## Xenopus tropicalis cct8 (T-complex protein 1 subunit theta)

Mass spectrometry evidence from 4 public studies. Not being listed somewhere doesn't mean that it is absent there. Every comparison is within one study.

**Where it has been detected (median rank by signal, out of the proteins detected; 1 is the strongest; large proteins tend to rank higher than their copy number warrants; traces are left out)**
• embryo [#34 of 1900 (1 study)]
• toe tip [#290 of 2300 (1 study)]
• toe tip with claw [#390 of 2100 (1 study)]
• back skin [#460 of 2100 (1 study)]

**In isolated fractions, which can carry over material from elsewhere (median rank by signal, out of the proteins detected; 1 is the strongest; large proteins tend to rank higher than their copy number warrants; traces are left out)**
• skin, stratum corneum [#280 of 1200 (1 study)]

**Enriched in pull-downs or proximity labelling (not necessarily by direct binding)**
• HA-E2f1 pull-down vs control pull-down, in anti-HA immunoprecipitates from stage 8 Xenopus tropicalis embryos: 6.3× (n=2)